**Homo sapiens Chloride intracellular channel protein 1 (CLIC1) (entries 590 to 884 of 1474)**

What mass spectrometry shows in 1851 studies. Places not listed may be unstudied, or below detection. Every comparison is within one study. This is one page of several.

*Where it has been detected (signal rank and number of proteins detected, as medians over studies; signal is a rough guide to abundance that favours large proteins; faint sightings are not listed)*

• aortic valve; #310 of 3800 (1 study)
• A431/CCKBR cells; #300 of 3500 (1 study)
• Hep3B2.1-7 cells; #410 of 6600 (1 study)
• QH cells; #300 of 3500 (1 study)
• infrarenal aorta; #250 of 2300 (1 study)
• placenta; #200 of 1600 (3 studies, 100 to 250)
• HCC38 cells; #160 of 960 (1 study)
• kidney tubules; #360 of 5000 (1 study)
• ventricular zone; #260 of 2600 (1 study)
• medulloblastoma tumor; #470 of 8300 (1 study)
• iPSC-derived cardiomyocytes; #350 of 4600 (8 studies, middle half 310 to 540)
• SiHa cells (Homo sapiens with Human papillomavirus type 16); #320 of 3900 (1 study)
• brain organoids (Homo sapiens with Oropouche virus); #380 of 5200 (1 study)
• iris; #270 of 2800 (1 study)
• frontal lobe; #280 of 3000 (1 study)
• SK-BR-3 cells; #390 of 5600 (3 studies, 320 to 610)
• stratum corneum; #310 of 3500 (1 study)
• HEK293 cells; #380 of 5300 (54 studies, middle half 260 to 500)
• UPMD2 cells; #300 of 3200 (1 study)
• SK-N-BE(2)-C cells; #360 of 4700 (1 study)
• hESC-derived organoids; #440 of 7200 (1 study)
• UPMM3 cells; #300 of 3200 (1 study)
• double-positive cells; #400 of 5800 (1 study)
• carotid artery; #190 of 1300 (2 studies, 120 to 260)
• KM12 cells; #400 of 5500 (2 studies, 270 to 520)
• MKL-1 cells (Homo sapiens with Merkel cell polyomavirus); #340 of 3900 (1 study)
• dermis; #260 of 2300 (3 studies, 220 to 420)
• LM2 cells; #460 of 7400 (1 study)
• HFFF2 cells (Homo sapiens with Human betaherpesvirus 5); #450 of 6800 (1 study)
• exocrine pancreas; #410 of 5800 (2 studies, 220 to 600)
• JeKo-1 cells; #400 of 5500 (1 study)
• nasal secretions; #200 of 1400 (1 study)
• kidney tubulointerstitium; #450 of 6800 (1 study)
• epithelium overlying fibroblastic foci; #270 of 2500 (1 study)
• MSTO-211H spheroids; #100 of 360 (1 study)
• trigeminal ganglion; #260 of 2300 (1 study)
• skin; #240 of 1900 (16 studies, middle half 180 to 300)
• TIG-3 cells; #450 of 6700 (1 study)
• bone marrow reticulocytes; #230 of 1700 (1 study)
• 3D bone model; #320 of 3300 (1 study)
• iPSC-derived cardiac cells; #460 of 6800 (1 study)
• HSMM-C3 cells; #360 of 4100 (1 study)
• dermal microvascular endothelial cells; #460 of 6700 (2 studies, 53 to 860)
• HEK293T cells; #390 of 4900 (49 studies, middle half 280 to 640)
• iPSC-derived neural cells; #510 of 8300 (1 study)
• differentiated neurons; #320 of 3200 (1 study)
• NCI-H1568 cells; #480 of 7200 (1 study)
• 1BR3-hTERT cells; #490 of 7400 (1 study)
• IMR-32 cells; #320 of 3200 (1 study)
• intestinal organoids; #200 of 1200 (2 studies, 140 to 260)
• SH-SY5Y cells; #480 of 7100 (16 studies, middle half 280 to 790)
• Huh7 xenograft tumor (Homo sapiens with Mus musculus); #380 of 4400 (1 study)
• internal thoracic artery endothelial cells; #320 of 3000 (1 study)
• GSC456 glioblastoma stem cells; #480 of 7000 (1 study)
• MKN45 cells; #290 of 2400 (1 study)
• vertebral bone marrow; #160 of 760 (1 study)
• HFE145 cells; #290 of 2400 (1 study)
• induced neurons; #450 of 5900 (5 studies, 110 to 1900)
• SK-N-SH cells (Homo sapiens with Severe acute respiratory syndrome coronavirus 2); #400 of 4600 (1 study)
• Ishikawa cells; #440 of 5400 (2 studies, 200 to 670)
• NCI-H1650 cells; #340 of 3300 (1 study)
• prostate cancer cells; #500 of 7100 (3 studies, 210 to 1400)
• HK-2 cells (Homo sapiens with Severe acute respiratory syndrome coronavirus 2); #400 of 4300 (1 study)
• H1792 cells; #320 of 2900 (1 study)
• adrenal medulla; #300 of 2400 (1 study)
• MOLT-4 cells; #450 of 5600 (2 studies, 380 to 520)
• prostate tumor orthograft (Homo sapiens with Mus musculus); #330 of 3000 (1 study)
• duodenum; #220 of 1300 (2 studies, 200 to 240)
• lymphoblastoid cells; #370 of 3600 (2 studies, 160 to 570)
• OVCAR-3 cells; #520 of 7300 (3 studies, 130 to 1400)
• astrocytes (Homo sapiens with Severe acute respiratory syndrome coronavirus 2); #460 of 5600 (1 study)
• myospheres; #300 of 2500 (1 study)
• Huh1 cells; #470 of 5900 (2 studies, 230 to 710)
• intestine; #300 of 2400 (2 studies, 250 to 340)
• mesenchymal stem cells; #420 of 4800 (4 studies, 94 to 780)
• Huh7 cells (Homo sapiens with SARS coronavirus); #500 of 6500 (1 study)
• iPS cells; #360 of 3400 (5 studies, 88 to 410)
• mural thrombus; #260 of 1700 (1 study)
• NCI-H292 cells; #280 of 2000 (1 study)
• nasopharyngeal swab (Homo sapiens with Severe acute respiratory syndrome coronavirus 2); #63 of 100 (1 study)
• MCF7 and T47D cells; #540 of 7400 (1 study)
• red blood cells; #160 of 620 (6 studies, 120 to 260)
• bile; #290 of 2000 (2 studies, 190 to 380)
• bile duct; #330 of 2800 (2 studies, 250 to 410)
• VL-17A cells; #500 of 6100 (1 study)
• occipital artery; #410 of 4200 (1 study)
• Burkitt lymphoma tumor; #440 of 4900 (1 study)
• anterior lens capsule; #480 of 5500 (1 study)
• fibroblastic foci; #290 of 2000 (2 studies, 250 to 330)
• HCCLM3 cells; #500 of 5800 (1 study)
• surgical drain fluid; #270 of 1700 (1 study)
• SK-N-BE(2) cells (Homo sapiens with Human alphaherpesvirus 3); #490 of 5600 (1 study)
• kidney; #340 of 2700 (10 studies, middle half 230 to 440)
• LNCaP AI cells; #540 of 6700 (1 study)
• alveoli; #250 of 1400 (1 study)
• RD cells (Homo sapiens with Enterovirus A71); #340 of 2600 (1 study)
• OMM2.3 cells; #380 of 3300 (1 study)
• cultured adipocytes; #520 of 6000 (1 study)
• cancer cell lines; #560 of 6900 (2 studies, 240 to 870)
• exocrine pancreas parenchyma; #330 of 2500 (1 study)
• NCM460 cells; #250 of 1300 (1 study)
• T2 cells; #460 of 4700 (1 study)
• cortical organoids; #470 of 4800 (5 studies, 140 to 1400)
• olfactory mucosa; #390 of 3300 (1 study)
• Flp-In T-REx 293 cells; #620 of 8300 (1 study)
• T-ALL cells; #470 of 4800 (2 studies, 420 to 520)
• prostate; #340 of 2500 (5 studies, 180 to 440)
• lung airway cells; #260 of 1500 (1 study)
• gingival crevicular fluid; #200 of 880 (1 study)
• mature scar; #260 of 1400 (1 study)
• SU.86.86 cells; #610 of 7900 (1 study)
• urinary bladder; #380 of 3100 (2 studies, 190 to 570)
• Huh7 cells (Homo sapiens with Severe acute respiratory syndrome coronavirus 2); #530 of 5900 (2 studies, 490 to 570)
• NCI-H929 cells; #640 of 8500 (1 study)
• glioblastoma; #420 of 3600 (7 studies, 120 to 550)
• pancreatic islets; #470 of 4700 (3 studies, 120 to 710)
• pancreatic stroma; #310 of 2000 (1 study)
• meningioma; #230 of 1100 (3 studies, 160 to 260)
• SGBS preadipocytes; #360 of 2600 (1 study)
• bone marrow plasma cells; #500 of 4900 (2 studies, 320 to 670)
• C1R cells; #340 of 2200 (1 study)
• seminal vesicle; #300 of 1800 (1 study)
• epiretinal membrane; #240 of 1200 (1 study)
• SEM cells; #640 of 8100 (1 study)
• metastatic tumor; #330 of 2100 (1 study)
• GP2d cells; #560 of 6200 (1 study)
• abdominal aorta; #180 of 600 (1 study)
• C-33 A cells; #270 of 1400 (1 study)
• mitral valve; #310 of 1900 (2 studies, 240 to 380)
• kidney perfusate; #130 of 310 (1 study)
• thoracic aorta; #600 of 6800 (1 study)
• HaCaT cells (Homo sapiens with Human alphaherpesvirus 1); #550 of 5800 (1 study)
• glioblastoma tumor; #410 of 3100 (1 study)
• dental pulp; #210 of 870 (1 study)
• arterial media; #190 of 670 (1 study)
• endothelial cells; #480 of 4300 (1 study)
• retinal pigment epithelium; #620 of 7100 (1 study)
• BE(2)-C cells; #540 of 5400 (2 studies, 510 to 570)
• drain fluid; #280 of 1500 (1 study)
• MEL202 R625G-DEG cells; #660 of 7900 (1 study)
• saliva (microbial community with Homo sapiens); #250 of 1100 (1 study)
• blood; #230 of 950 (3 studies, 160 to 330)
• subcutaneous adipose tissue; #420 of 3100 (4 studies, 230 to 790)
• B-ALL cells; #330 of 1800 (1 study)
• proximal tubular epithelial cells; #620 of 6400 (1 study)
• HFFF-TERT fibroblasts (Homo sapiens with Human betaherpesvirus 5); #660 of 7000 (2 studies, 610 to 710)
• endometrial organoids; #260 of 1100 (1 study)
• wound fluid; #220 of 750 (1 study)
• BxPC-3 cells; #430 of 2800 (4 studies, 88 to 700)
• differentiated SH-SY5Y cells; #290 of 1300 (1 study)
• maternal-fetal contact region; #280 of 1200 (1 study)
• neurons; #620 of 5800 (1 study)
• reticulocytes; #280 of 1200 (1 study)
• SW480 and SW620 cells; #490 of 3700 (1 study)
• medial ganglionic eminence; #230 of 760 (1 study)
• synovial membrane; #680 of 7000 (1 study)
• saliva; #190 of 540 (13 studies, middle half 160 to 260)
• breast cell lines; #400 of 2300 (1 study)
• differentiated neural progenitor cells; #640 of 5900 (1 study)
• giant cell tumor of bone cells; #700 of 7000 (1 study)
• sural nerve; #250 of 920 (1 study)
• visceral adipose tissue; #390 of 2300 (3 studies, 200 to 450)
• Huh7 cells (Homo sapiens with MERS coronavirus); #690 of 6900 (1 study)
• pancreatic neuroendocrine neoplasm; #700 of 7000 (1 study)
• HEK293T cells (Homo sapiens with Human immunodeficiency virus 2); #240 of 820 (1 study)
• astrocytes (Homo sapiens with Human immunodeficiency virus 1 with Severe acute respiratory syndrome coronavirus 2); #630 of 5600 (1 study)
• ovary; #510 of 3600 (2 studies, 330 to 690)
• K029A cells; #700 of 6600 (1 study)
• melanoma tumor; #450 of 2700 (1 study)
• BT-549 cells; #660 of 5900 (4 studies, 100 to 1300)
• intervertebral disc; #320 of 1400 (1 study)
• diffuse intrinsic pontine glioma cells; #500 of 3300 (1 study)
• pluripotent stem cell-derived neurons; #550 of 4100 (1 study)
• SiHa cells; #330 of 1400 (1 study)
• lateral ganglionic eminence; #240 of 770 (1 study)
• NUGC-4 cells; #420 of 2300 (1 study)
• lymph node perfusate; #340 of 1500 (1 study)
• SW1710 cells; #440 of 2500 (1 study)
• glioblastoma stem cells; #480 of 2900 (2 studies, 150 to 800)
• outer annulus fibrosus; #340 of 1500 (1 study)
• breast; #380 of 1900 (5 studies, 200 to 680)
• right ventricle myocardium; #450 of 2600 (1 study)
• bronchoalveolar lavage fluid (Homo sapiens with Severe acute respiratory syndrome coronavirus 2); #240 of 720 (1 study)
• pheochromocytoma cells; #540 of 3600 (1 study)
• NCH82 cells; #450 of 2600 (1 study)
• breast milk; #190 of 460 (1 study)
• BPH1 cells; #360 of 1600 (1 study)
• A549 cells (Homo sapiens with Human adenovirus C serotype 5); #670 of 5600 (1 study)
• high-grade glioma; #530 of 3500 (2 studies, 480 to 580)
• osteoblasts; #760 of 7100 (1 study)
• metastatic pancreatic ductal adenocarcinoma tumor; #750 of 7000 (1 study)
• left atrium; #650 of 5300 (1 study)
• nasal mucosa; #440 of 2400 (2 studies, 250 to 640)
• thyroid; #400 of 1900 (3 studies, 230 to 400)
• skin tumor; #550 of 3500 (2 studies, 210 to 890)
• cartilage; #230 of 620 (1 study)
• adrenal gland; #750 of 6300 (3 studies, 610 to 790)
• tumor; #760 of 6200 (1 study)
• gingival epithelial cells; #320 of 1100 (1 study)
• 293T cells (Homo sapiens with Severe acute respiratory syndrome coronavirus 2); #840 of 7600 (1 study)
• pancreas; #580 of 3600 (6 studies, 59 to 740)
• amniotic fluid cells; #410 of 1800 (3 studies, 200 to 500)
• skeletal muscle organoids; #300 of 920 (1 study)
• articular cartilage; #610 of 3800 (2 studies, 420 to 790)
• 1411H cells; #450 of 2100 (1 study)
• HepaRG cells; #470 of 2200 (3 studies, 270 to 500)
• temporal artery; #640 of 4200 (1 study)
• breast lobules; #300 of 900 (1 study)
• HEK293T cells (Homo sapiens with Severe acute respiratory syndrome coronavirus 2); #730 of 5200 (1 study)
• embryo; #350 of 1200 (1 study)
• intracellular in epithelial cells (Pseudomonas aeruginosa with Homo sapiens); #650 of 4200 (1 study)
• cortical neurons; #470 of 2200 (1 study)
• liver; #690 of 4700 (21 studies, middle half 590 to 770)
• KM12L4a cells; #760 of 5600 (1 study)
• 293T cells; #750 of 5400 (2 studies, 610 to 880)
• SF188 cells; #550 of 2800 (1 study)
• follicular fluid; #330 of 980 (1 study)
• cerebral thrombus; #240 of 530 (1 study)
• interventricular septum; #790 of 5400 (1 study)
• C-28/I2 cells; #670 of 3800 (1 study)
• right atrial appendage; #680 of 3900 (1 study)
• HD-MB03 cells; #710 of 4300 (2 studies, 580 to 850)
• blood serum; #340 of 980 (2 studies, 240 to 430)
• meninges; #570 of 2800 (2 studies, 210 to 930)
• primary hepatocytes; #760 of 4900 (3 studies, 620 to 1100)
• skin dermal-epidermal junction; #330 of 920 (1 study)
• LNCaP-abl cells; #470 of 1900 (1 study)
• buccal epithelial cells; #230 of 440 (1 study)
• inner limiting membrane; #280 of 670 (1 study)
• ileal surface epithelium; #360 of 1100 (1 study)
• left ventricle; #790 of 5000 (5 studies, 570 to 1000)
• Expi293F cells; #650 of 3400 (1 study)
• mammary gland; #350 of 950 (1 study)
• appendix; #510 of 2000 (1 study)
• embryonic stem cells; #960 of 7100 (6 studies, 200 to 4500)
• iPSC-derived skeletal muscle cells; #390 of 1200 (1 study)
• BT12 cells; #560 of 2400 (1 study)
• prostate tumor xenograft; #440 of 1500 (1 study)
• cervical squamous cell carcinoma cells; #920 of 6300 (1 study)
• hepatocyte spheroids; #660 of 3200 (3 studies, 600 to 700)
• sweat; #360 of 920 (2 studies, 350 to 360)
• iPSC-derived retinal pigment epithelium; #1000 of 7600 (1 study)
• vertebral bone; #220 of 360 (1 study)
• VM-Cub-1 cells; #580 of 2400 (1 study)
• peritoneum; #220 of 320 (1 study)
• OV231 cells; #1000 of 7200 (1 study)
• liver microtissues; #440 of 1300 (1 study)
• retina; #790 of 4100 (2 studies, 460 to 1100)
• COR-L24 cells; #1100 of 8500 (1 study)
• craniopharyngioma; #750 of 3600 (1 study)
• right atrium; #910 of 5200 (2 studies, 650 to 1200)
• medulla-derived Silk-Ovarioids; #310 of 580 (1 study)
• liver spheroids; #780 of 3700 (2 studies, 650 to 900)
• synovial fluid; #280 of 490 (1 study)
• valve interstitial cells; #1100 of 7600 (1 study)
• left ventricle myocardium; #680 of 2700 (2 studies, 420 to 940)
• brainstem; #820 of 4000 (1 study)
• left atrial appendage; #610 of 2200 (1 study)
• midbrain organoids; #870 of 4400 (2 studies, 380 to 1300)
• kidney stone; #260 of 400 (1 study)
• dorsal subventricular zone; #370 of 770 (1 study)
• tubulointerstitium; #480 of 1300 (1 study)
• HSC-6 cells; #760 of 3200 (1 study)
• ACH-3P cells; #680 of 2600 (1 study)
• chorionic villi; #450 of 1100 (2 studies, 300 to 600)
• B cells; #720 of 2900 (3 studies, 80 to 760)
• neuroblastoma cells; #540 of 1600 (3 studies, 140 to 790)
• pleura; #1000 of 5500 (1 study)
• MCF7-TR cells; #490 of 1300 (1 study)
• KYSE-270 cells; #1300 of 8300 (1 study)
• HFF cells infected with parasites (Toxoplasma gondii with Homo sapiens); #880 of 4000 (1 study)
• RH36 cells; #910 of 4300 (1 study)
• uterosacral ligament; #410 of 870 (1 study)
• blood plasma; #330 of 560 (7 studies, 220 to 620)
• cortex-derived Silk-Ovarioids; #340 of 580 (1 study)
• nucleus pulposus; #410 of 830 (1 study)
• inner annulus fibrosus; #440 of 970 (1 study)
• iPSC-derived cortical neurons; #1100 of 5500 (2 studies, 350 to 1800)
• HBLAK cells; #710 of 2400 (1 study)
• umbilical artery; #320 of 500 (1 study)
• RC-K8 cells; #1300 of 7800 (1 study)
• SCC-25 cells; #840 of 3300 (1 study)
• osteosarcoma cells; #1200 of 7100 (1 study)
• adipocytes; #900 of 3700 (2 studies, 620 to 1200)
• fibroblasts (Homo sapiens with Human betaherpesvirus 5); #1300 of 6900 (1 study)
• iPSC-derived neuronal cells; #1300 of 7600 (1 study)
• amygdala; #650 of 1700 (1 study)
• feces; #390 of 610 (1 study)
• white matter; #950 of 3600 (3 studies, 530 to 1400)
• urothelial tumor cells; #980 of 3700 (1 study)
• medulla oblongata; #880 of 2900 (1 study)
• cerebellar cortex; #460 of 790 (1 study)
• PEO1 cells; #1300 of 6300 (1 study)
• olfactory bulb; #920 of 3000 (2 studies, 770 to 1100)
• embryoid bodies; #1400 of 7200 (1 study)